Title: pncB2 – Nicotinate phosphoribosyltransferase 2, Pseudomonas aeruginosa

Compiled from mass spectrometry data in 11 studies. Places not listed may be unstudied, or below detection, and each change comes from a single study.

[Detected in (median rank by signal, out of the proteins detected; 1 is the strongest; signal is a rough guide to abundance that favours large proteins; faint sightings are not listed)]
- pellicle biofilm; rank 500 of 1800 (1 study)
- cultured cells (Pseudomonas aeruginosa with Pseudomonas phage WCHPA-P1); rank 1100 of 3400 (1 study)
- cultured cells (Pseudomonas aeruginosa with Pseudomonas phage phiKZ); rank 1000 of 3000 (2 studies, 1000 to 1100)
- cultured cells; rank 1400 of 3500 (8 studies, middle half 1100 to 1800)

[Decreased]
- carbenicillin (4 h) vs untreated 4 h control, in Pseudomonas aeruginosa clinical isolate LESB58 grown in cation-adjusted Mueller-Hinton broth: 1.9× (n=4)